**CHLRE_06g271850v5 (ABC transporter domain-containing protein), Chlamydomonas reinhardtii**

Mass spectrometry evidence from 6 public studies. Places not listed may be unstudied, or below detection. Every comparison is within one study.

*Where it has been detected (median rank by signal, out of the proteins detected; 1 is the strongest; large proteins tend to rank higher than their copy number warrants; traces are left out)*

* cultured cells	rank 2600 of 5400 (4 studies, 1000 to 4200)

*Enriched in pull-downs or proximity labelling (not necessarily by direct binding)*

* HA-tagged uL5 pull-down (chloramphenicol) vs untagged control pull-down, in anti-HA pull-downs from Chlamydomonas reinhardtii cells: 28x (n=3)
* HA-tagged uS3 pull-down (chloramphenicol) vs wild-type untagged control pull-down, in anti-HA pull-downs from Chlamydomonas reinhardtii cells: quantified only in uS3 chloramphenicol (n=3)
* uL5c-HA pull-down vs untagged control, both after 15 min at 40 °C, in anti-HA pull-downs of plastid ribosomes (uL5c-HA) from Chlamydomonas reinhardtii CC-1690 cells vs anti-HA pull-downs from Chlamydomonas reinhardtii CC-1690 cells without HA-tagged protein: quantified only in L5-HA 15 min heat (n=3)
* uL5c-HA pull-down vs untagged control, both after 180 min at 40 °C, in anti-HA pull-downs of plastid ribosomes (uL5c-HA) from Chlamydomonas reinhardtii CC-1690 cells vs anti-HA pull-downs from Chlamydomonas reinhardtii CC-1690 cells without HA-tagged protein: quantified only in L5-HA 180 min heat (n=3)